== Caenorhabditis elegans GPI inositol-deacylase (CELE_F17H10.1) [G5ECN2] ==

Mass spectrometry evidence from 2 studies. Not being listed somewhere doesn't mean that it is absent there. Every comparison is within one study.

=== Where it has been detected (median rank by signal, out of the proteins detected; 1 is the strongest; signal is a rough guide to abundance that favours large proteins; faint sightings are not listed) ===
- whole organism | rank 3300 of 5300 (1 study)

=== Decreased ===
- whole L1 larvae of Caenorhabditis elegans (wild type N2) | UV-B (60 mJ/cm2, 6 h) vs mock treatment | 1.9-fold (n=5)
- whole L1 larvae of Caenorhabditis elegans lin-52(n771) mutants | UV-B (60 mJ/cm2, 6 h) vs mock treatment | 1.8-fold (n=5)